# Bacillus subtilis ypzJ (Uncharacterized protein YpzJ)

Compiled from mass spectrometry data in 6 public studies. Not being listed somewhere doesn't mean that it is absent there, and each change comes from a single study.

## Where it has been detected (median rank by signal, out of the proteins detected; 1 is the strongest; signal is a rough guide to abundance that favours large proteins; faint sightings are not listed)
* spores — rank 790 of 1300 (1 study)
* cultured cells — rank 1100 of 1600 (3 studies, 1000 to 1100)

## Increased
* 3% ethanol (60 min) vs untreated, in Bacillus subtilis PY79 wild-type cells: 2.5× (n=3)
* 3% ethanol (60 min) vs untreated, in stressosome deletion strain, in Bacillus subtilis PY79 cells with clean deletion of rsbRA-rsbS and all other stressosome components: 4.4× (n=3)
* 3% ethanol (60 min) vs untreated, in rsbRA/rsbS stop-codon strain, in Bacillus subtilis PY79 cells with stop codons in rsbRA and rsbS and deletion of other stressosome components: 6× (n=3)

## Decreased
* subtilin-induced IsaA production (2 h) vs non-induced, in crude membrane fraction of Bacillus subtilis 168 carrying pRAG3::isaA grown in LB medium: quantified only in non-induced (n=3)
* 20 h vs 8 h of biofilm growth, in pellicle biofilm of Bacillus subtilis NCIB 3610: 2.7× (n=3)